Anion exchange protein (SLC4A4) in Gallus gallus

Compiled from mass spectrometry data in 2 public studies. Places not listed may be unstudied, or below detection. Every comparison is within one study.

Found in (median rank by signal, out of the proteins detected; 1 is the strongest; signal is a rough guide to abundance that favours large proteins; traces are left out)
* brain; rank 2300 of 6300 (1 study)

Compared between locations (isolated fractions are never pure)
* Gallus gallus embryo cells | migrasomes (collagen) vs cell body | 1.8-fold higher (n=3)
* Gallus gallus embryo cells | migrasomes (trypsin) vs cell body | 1.7-fold higher (n=2)